Title: Protein content of the adult male wild-type mouse hippocampus [1-262 of 2098]

Whole hippocampi were taken from untreated wild-type adult male mice, serving as controls in a study of mice that overexpress the Down syndrome candidate kinase DYRK1A. The tissue was extracted in a detergent buffer and its proteins were quantified by label-free mass spectrometry.

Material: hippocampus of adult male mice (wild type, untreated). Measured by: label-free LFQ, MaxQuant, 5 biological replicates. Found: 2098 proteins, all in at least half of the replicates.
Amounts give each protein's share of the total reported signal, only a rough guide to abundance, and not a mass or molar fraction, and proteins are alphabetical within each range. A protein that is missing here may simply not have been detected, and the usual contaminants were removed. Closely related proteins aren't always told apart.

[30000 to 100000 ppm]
Tubulin alpha-1A chain (Tuba1a/Tuba3a) [P68369]

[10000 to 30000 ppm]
Actin, cytoplasmic 2 (Actg1) [P63260]
Fructose-bisphosphate aldolase A (Aldoa) [P05064]
Sodium/potassium-transporting ATPase subunit alpha-3 (Atp1a3) [Q6PIC6]
ATP synthase F(1) complex catalytic subunit beta, mitochondrial (Atp5f1b) [P56480]
Creatine kinase B-type (Ckb) [Q04447]
Clathrin heavy chain 1 (Cltc) [Q68FD5]
Dihydropyrimidinase-related protein 2 (Dpysl2) [O08553]
Glyceraldehyde-3-phosphate dehydrogenase (Gapdh) [P16858]
Spectrin alpha chain, non-erythrocytic 1 (Sptan1) [P16546]
Tubulin beta-2B chain (Tubb2b) [Q9CWF2]
Tubulin beta-4B chain (Tubb4b) [P68372]

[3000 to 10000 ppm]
Aconitate hydratase, mitochondrial (Aco2) [Q99KI0]
Fructose-bisphosphate aldolase C (Aldoc) [P05063]
Sodium/potassium-transporting ATPase subunit beta-1 (Atp1b1) [P14094]
ATP synthase F(1) complex subunit alpha, mitochondrial (Atp5f1a) [Q03265]
V-type proton ATPase catalytic subunit A (Atp6v1a) [P50516]
Brain acid soluble protein 1 (Basp1) [Q91XV3]
Calcium/calmodulin-dependent protein kinase type II subunit alpha (Camk2a) [P11798]
Cofilin-1 (Cfl1) [P18760]
Creatine kinase U-type, mitochondrial (Ckmt1) [P30275]
2',3'-cyclic-nucleotide 3'-phosphodiesterase (Cnp) [P16330]
Dynamin-1 (Dnm1) [P39053]
Alpha-enolase (Eno1) [P17182]
Gamma-enolase (Eno2) [P17183]
Rab GDP dissociation inhibitor alpha (Gdi1) [P50396]
Glutamine synthetase (Glul) [P15105]
Guanine nucleotide-binding protein G(o) subunit alpha (Gnao1) [P18872]
Aspartate aminotransferase, mitochondrial (Got2) [P05202]
Hexokinase-1 (Hk1) [P17710]
Heat shock protein HSP 90-alpha (Hsp90aa1) [P07901]
Heat shock protein HSP 90-beta (Hsp90ab1) [P11499]
Heat shock cognate 71 kDa protein (Hspa8) [P63017]
Microtubule-associated protein 2 (Map2) [P20357]
Myelin basic protein (Mbp) [P04370]
Malate dehydrogenase, mitochondrial (Mdh2) [P08249]
Vesicle-fusing ATPase (Nsf) [P46460]
Phosphatidylethanolamine-binding protein 1 (Pebp1) [P70296]
Phosphoglycerate mutase 1 (Pgam1) [Q9DBJ1]
Phosphoglycerate kinase 1 (Pgk1) [P09411]
Pyruvate kinase PKM (Pkm) [P52480]
Myelin proteolipid protein (Plp1) [P60202]
Peptidyl-prolyl cis-trans isomerase A (Ppia) [P17742]
E3 ubiquitin-protein ligase PPP1R11 (Ppp1r11) [Q8K1L5]
Ubiquitin-ribosomal protein eS31 fusion protein (Rps27a/Uba52/Ubb/…) [P62983]
Excitatory amino acid transporter 2 (Slc1a2) [P43006]
Synaptosomal-associated protein 25 (Snap25) [P60879]
Spectrin beta chain, non-erythrocytic 1 (Sptbn1) [Q62261]
Syntaxin-binding protein 1 (Stxbp1) [O08599]
Synapsin-1 (Syn1) [O88935]
Synapsin-2 (Syn2) [Q64332]
Synaptotagmin-1 (Syt1) [P46096]
Triosephosphate isomerase (Tpi1) [P17751]
Tubulin beta-3 chain (Tubb3) [Q9ERD7]
Ubiquitin carboxyl-terminal hydrolase isozyme L1 (Uchl1) [Q9R0P9]
14-3-3 protein epsilon (Ywhae) [P62259]
14-3-3 protein gamma (Ywhag) [P61982]
14-3-3 protein zeta/delta (Ywhaz) [P63101]

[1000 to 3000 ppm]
4-aminobutyrate aminotransferase, mitochondrial (Abat) [P61922]
Beta-actin-like protein 2 (Actbl2) [Q8BFZ3]
Actin-related protein 3 (Actr3) [Q99JY9]
Alpha-adducin (Add1) [Q9QYC0]
Amphiphysin (Amph) [Q7TQF7]
Ankyrin-2 (Ank2) [Q8C8R3]
AP-2 complex subunit alpha-1 (Ap2a1) [P17426]
AP-2 complex subunit alpha-2 (Ap2a2) [P17427]
AP-2 complex subunit beta (Ap2b1) [Q9DBG3]
AP-2 complex subunit mu (Ap2m1) [P84091]
ADP-ribosylation factor 5 (Arf5) [P84084]
Rho GDP-dissociation inhibitor 1 (Arhgdia) [Q99PT1]
Actin-related protein 2/3 complex subunit 1A (Arpc1a) [Q9R0Q6]
Sodium/potassium-transporting ATPase subunit alpha-1 (Atp1a1) [Q8VDN2]
Sodium/potassium-transporting ATPase subunit alpha-2 (Atp1a2) [Q6PIE5]
Sodium/potassium-transporting ATPase subunit beta-2 (Atp1b2) [P14231]
Plasma membrane calcium-transporting ATPase 1 (Atp2b1) [G5E829]
ATP synthase F(1) complex subunit gamma, mitochondrial (Atp5f1c) [Q91VR2]
ATP synthase peripheral stalk subunit d, mitochondrial (Atp5pd) [Q9DCX2]
ATP synthase peripheral stalk subunit OSCP, mitochondrial (Atp5po) [Q9DB20]
V-type proton ATPase 116 kDa subunit a 1 (Atp6v0a1) [Q9Z1G4]
V-type proton ATPase subunit d 1 (Atp6v0d1) [P51863]
V-type proton ATPase subunit B, brain isoform (Atp6v1b2) [P62814]
Protein bassoon (Bsn) [O88737]
Carbonic anhydrase 2 (Ca2) [P00920]
Calcium-dependent secretion activator 1 (Cadps) [Q80TJ1]
Calreticulin (Calr) [P14211]
Calcium/calmodulin-dependent protein kinase type II subunit beta (Camk2b) [P28652]
CaM kinase-like vesicle-associated protein (Camkv) [Q3UHL1]
F-actin-capping protein subunit alpha-2 (Capza2) [P47754]
Contactin-1 (Cntn1) [P12960]
Coronin-1A (Coro1a) [O89053]
Cytochrome c oxidase subunit 5A, mitochondrial (Cox5a) [P12787]
Complexin-2 (Cplx2) [P84086]
Dihydropyrimidinase-related protein 1 (Crmp1) [P97427]
Ketimine reductase mu-crystallin (Crym) [O54983]
Citrate synthase, mitochondrial (Cs) [Q9CZU6]
Cytochrome c, somatic (Cycs) [P62897]
Dihydrolipoyllysine-residue acetyltransferase component of pyruvate dehydrogenase complex, mitochondrial (Dlat) [Q8BMF4]
Dihydrolipoyl dehydrogenase, mitochondrial (Dld) [O08749]
DmX-like protein 2 (Dmxl2) [Q8BPN8]
Dynamin-1-like protein (Dnm1l) [Q8K1M6]
Cytoplasmic dynein 1 heavy chain 1 (Dync1h1) [Q9JHU4]
Dynein light chain 2, cytoplasmic (Dynll2) [Q9D0M5]
Elongation factor 1-alpha 1 (Eef1a1) [P10126]
Elongation factor 1-alpha 2 (Eef1a2) [P62631]
Rab GDP dissociation inhibitor beta (Gdi2) [Q61598]
Glutamate dehydrogenase 1, mitochondrial (Glud1) [P26443]
Guanine nucleotide-binding protein G(I)/G(S)/G(T) subunit beta-1 (Gnb1) [P62874]
Guanine nucleotide-binding protein G(I)/G(S)/G(T) subunit beta-2 (Gnb2) [P62880]
Aspartate aminotransferase, cytoplasmic (Got1) [P05201]
Glycerol-3-phosphate dehydrogenase, mitochondrial (Gpd2) [Q64521]
Glucose-6-phosphate isomerase (Gpi) [P06745]
Neuronal membrane glycoprotein M6-a (Gpm6a) [P35802]
Glutathione S-transferase Mu 1 (Gstm1) [P10649]
Glutathione S-transferase P 1 (Gstp1/Gstp2) [P19157]
Heterogeneous nuclear ribonucleoproteins A2/B1 (Hnrnpa2b1) [O88569]
Heterogeneous nuclear ribonucleoprotein K (Hnrnpk) [P61979]
Neuron-specific calcium-binding protein hippocalcin (Hpca) [P84075]
Heat shock 70 kDa protein 12A (Hspa12a) [Q8K0U4]
Heat shock 70 kDa protein 4 (Hspa4) [Q61316]
60 kDa heat shock protein, mitochondrial (Hspd1) [P63038]
Isocitrate dehydrogenase [NAD] subunit alpha, mitochondrial (Idh3a) [Q9D6R2]
Isocitrate dehydrogenase [NAD] subunit gamma 1, mitochondrial (Idh3g) [P70404]
Alpha-internexin (Ina) [P46660]
L-lactate dehydrogenase A chain (Ldha) [P06151]
L-lactate dehydrogenase B chain (Ldhb) [P16125]
Microtubule-associated protein 1A (Map1a) [Q9QYR6]
Microtubule-associated protein 1B (Map1b) [P14873]
Mitogen-activated protein kinase 1 (Mapk1) [P63085]
Microtubule-associated protein tau (Mapt) [P10637]
Malate dehydrogenase, cytoplasmic (Mdh1) [P14152]
Cytochrome c oxidase subunit 2 (Mtco2) [P00405]
Myosin-10 (Myh10) [Q61879]
Beta-soluble NSF attachment protein (Napb) [P28663]
Neural cell adhesion molecule 1 (Ncam1) [P13595]
Neurochondrin (Ncdn) [Q9Z0E0]
Protein NDRG2 (Ndrg2) [Q9QYG0]
NADH-ubiquinone oxidoreductase 75 kDa subunit, mitochondrial (Ndufs1) [Q91VD9]
Neurofilament light polypeptide (Nefl) [P08551]
Neurofilament medium polypeptide (Nefm) [P08553]
Nucleoside diphosphate kinase A (Nme1) [P15532]
Oxidation resistance protein 1 (Oxr1) [Q4KMM3]
Protein kinase C and casein kinase substrate in neurons protein 1 (Pacsin1) [Q61644]
Pyruvate dehydrogenase E1 component subunit alpha, somatic form, mitochondrial (Pdha1) [P35486]
Pyruvate dehydrogenase E1 component subunit beta, mitochondrial (Pdhb) [Q9D051]
ATP-dependent 6-phosphofructokinase, muscle type (Pfkm) [P47857]
ATP-dependent 6-phosphofructokinase, platelet type (Pfkp) [Q9WUA3]
Serine/threonine-protein phosphatase 2A 65 kDa regulatory subunit A alpha isoform (Ppp2r1a) [Q76MZ3]
Protein phosphatase 3 catalytic subunit alpha (Ppp3ca) [P63328]
Calcineurin subunit B type 1 (Ppp3r1) [Q63810]
Peroxiredoxin-1 (Prdx1) [P35700]
Peroxiredoxin-2 (Prdx2) [Q61171]
Peroxiredoxin-5, mitochondrial (Prdx5) [P99029]
Peroxiredoxin-6 (Prdx6) [O08709]
Protein kinase C gamma type (Prkcg) [P63318]
Glycogen phosphorylase, brain form (Pygb) [Q8CI94]
Ras-related protein Rab-3A (Rab3a) [P63011]
Reticulon-4 (Rtn4) [Q99P72]
Succinate dehydrogenase [ubiquinone] flavoprotein subunit, mitochondrial (Sdha) [Q8K2B3]
Septin-11 (Septin11) [Q8C1B7]
Septin-5 (Septin5) [Q9Z2Q6]
Septin-7 (Septin7) [O55131]
Excitatory amino acid transporter 1 (Slc1a3) [P56564]
Electrogenic aspartate/glutamate antiporter SLC25A12, mitochondrial (Slc25a12) [Q8BH59]
Solute carrier family 25 member 3 (Slc25a3) [Q8VEM8]
ADP/ATP translocase 1 (Slc25a4) [P48962]
ADP/ATP translocase 2 (Slc25a5) [P51881]
Clathrin coat assembly protein AP180 (Snap91) [Q61548]
Alpha-synuclein (Snca) [O55042]
Beta-synuclein (Sncb) [Q91ZZ3]
Superoxide dismutase [Cu-Zn] (Sod1) [P08228]
Superoxide dismutase [Mn], mitochondrial (Sod2) [P09671]
Syntaxin-1B (Stx1b) [P61264]
Succinate--CoA ligase [ADP-forming] subunit beta, mitochondrial (Sucla2) [Q9Z2I9]
Synaptojanin-1 (Synj1) [Q8CHC4]
Thy-1 membrane glycoprotein (Thy1) [P01831]
Transketolase (Tkt) [P40142]
Tenascin-R (Tnr) [Q8BYI9]
Tubulin polymerization-promoting protein (Tppp) [Q7TQD2]
Tubulin alpha-1B chain (Tuba1b) [P05213]
Tubulin alpha-4A chain (Tuba4a) [P68368]
Tubulin beta-2A chain (Tubb2a) [Q7TMM9]
Tubulin beta-4A chain (Tubb4a) [Q9D6F9]
Tubulin beta-5 chain (Tubb5) [P99024]
Ubiquitin-like modifier-activating enzyme 1 (Uba1) [Q02053]
Cytochrome b-c1 complex subunit 1, mitochondrial (Uqcrc1) [Q9CZ13]
Cytochrome b-c1 complex subunit 2, mitochondrial (Uqcrc2) [Q9DB77]
Vesicle-associated membrane protein 2 (Vamp2) [P63044]
Transitional endoplasmic reticulum ATPase (Vcp) [Q01853]
Non-selective voltage-gated ion channel VDAC1 (Vdac1) [Q60932]
Non-selective voltage-gated ion channel VDAC2 (Vdac2) [Q60930]
Visinin-like protein 1 (Vsnl1) [P62761]
WD repeat-containing protein 1 (Wdr1) [O88342]
14-3-3 protein beta/alpha (Ywhab) [Q9CQV8]
14-3-3 protein eta (Ywhah) [P68510]
14-3-3 protein theta (Ywhaq) [P68254]

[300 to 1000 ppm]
AP2-associated protein kinase 1 (Aak1) [Q3UHJ0]
Acetyl-CoA acetyltransferase, mitochondrial (Acat1) [Q8QZT1]
Cytosolic acyl coenzyme A thioester hydrolase (Acot7) [Q91V12]
Alpha-actinin-1 (Actn1) [Q7TPR4]
S-adenosylhomocysteine hydrolase-like protein 1 (Ahcyl1) [Q80SW1]
Sarcoplasmic/endoplasmic reticulum calcium ATPase 2 (Atp2a2) [O55143]
Plasma membrane calcium-transporting ATPase 2 (Atp2b2) [Q9R0K7]
V-type proton ATPase subunit E 1 (Atp6v1e1) [P50518]
V-type proton ATPase subunit G 2 (Atp6v1g2) [Q9WTT4]
V-type proton ATPase subunit H (Atp6v1h) [Q8BVE3]
Myc box-dependent-interacting protein 1 (Bin1) [O08539]
Cullin-associated NEDD8-dissociated protein 1 (Cand1) [Q6ZQ38]
Calnexin (Canx) [P35564]
Adenylyl cyclase-associated protein 1 (Cap1) [P40124]
T-complex protein 1 subunit beta (Cct2) [P80314]
Cytochrome c oxidase subunit 6B1 (Cox6b1) [P56391]
Copine-6 (Cpne6) [Q9Z140]
Cytoplasmic FMR1-interacting protein 2 (Cyfip2) [Q5SQX6]
Drebrin (Dbn1) [Q9QXS6]
Dihydropyrimidinase-related protein 3 (Dpysl3) [Q62188]
Dihydropyrimidinase-related protein 4 (Dpysl4) [O35098]
Elongation factor 2 (Eef2) [P58252]
Band 4.1-like protein 1 (Epb41l1) [Q9Z2H5]
Band 4.1-like protein 3 (Epb41l3) [Q9WV92]
Fatty acid-binding protein 5 (Fabp5) [Q05816]
Fatty acid synthase (Fasn) [P19096]
Peptidyl-prolyl cis-trans isomerase FKBP1A (Fkbp1a) [P26883]
Guanine deaminase (Gda) [Q9R111]
Glial fibrillary acidic protein (Gfap) [P03995]
Glutaminase kidney isoform, mitochondrial (Gls) [D3Z7P3]
Adenosine 5'-monophosphoramidase HINT1 (Hint1) [P70349]
Heterogeneous nuclear ribonucleoprotein A3 (Hnrnpa3) [Q8BG05]
Heterogeneous nuclear ribonucleoprotein D0 (Hnrnpd) [Q60668]
Heterogeneous nuclear ribonucleoprotein U (Hnrnpu) [Q8VEK3]
Endoplasmin (Hsp90b1) [P08113]
Endoplasmic reticulum chaperone BiP (Hspa5) [P20029]
Stress-70 protein, mitochondrial (Hspa9) [P38647]
MICOS complex subunit Mic60 (Immt) [Q8CAQ8]
Microtubule-associated protein 6 (Map6) [Q7TSJ2]
Macrophage migration inhibitory factor (Mif) [P34884]
NADH dehydrogenase [ubiquinone] flavoprotein 1, mitochondrial (Ndufv1) [Q91YT0]
Neurofascin (Nfasc) [Q810U3]
Puromycin-sensitive aminopeptidase (Npepps) [Q11011]
Neuroplastin (Nptn) [P97300]
2-oxoglutarate dehydrogenase complex component E1 (Ogdh) [Q60597]
Succinyl-CoA:3-ketoacid coenzyme A transferase 1, mitochondrial (Oxct1) [Q9D0K2]
Protein disulfide-isomerase A3 (Pdia3) [P27773]
ATP-dependent 6-phosphofructokinase, liver type (Pfkl) [P12382]
Plectin (Plec) [Q9QXS1]
Serine/threonine-protein phosphatase PP1-alpha catalytic subunit (Ppp1ca) [P62137]
Protein kinase C beta type (Prkcb) [P68404]
Prosaposin (Psap) [Q61207]
Transcriptional activator protein Pur-alpha (Pura) [P42669]
Ras-related protein Rab-14 (Rab14) [Q91V41]
Rabphilin-3A (Rph3a) [P47708]
Reticulon-1 (Rtn1) [Q8K0T0]
Reticulon-3 (Rtn3) [Q9ES97]
Serine--tRNA ligase, cytoplasmic (Sars1) [P26638]
Neuronal-specific septin-3 (Septin3) [Q9Z1S5]
Endophilin-A1 (Sh3gl2) [Q62420]
NAD-dependent protein deacetylase sirtuin-2 (Sirt2) [Q8VDQ8]
Mitochondrial glutamate carrier 1 (Slc25a22) [Q9D6M3]
Stress-induced-phosphoprotein 1 (Stip1) [Q60864]
Synaptic vesicle glycoprotein 2A (Sv2a) [Q9JIS5]
Synaptophysin (Syp) [Q62277]
Elongation factor Tu, mitochondrial (Tufm) [Q8BFR5]
Non-selective voltage-gated ion channel VDAC3 (Vdac3) [Q60931]

Cytoskeletal proteins lead the list, including tubulins, actin and spectrins, along with the neuron-specific sodium pump subunit Atp1a3 and Dpysl2. Synaptic vesicle and release proteins (synapsins, Nsf, Stxbp1, synaptotagmin-1), CaMKII alpha and the myelin proteins Mbp, Plp1 and Cnp show a mix of neuronal and oligodendrocyte material. Values are each protein's share of the total measured intensity, not absolute amounts.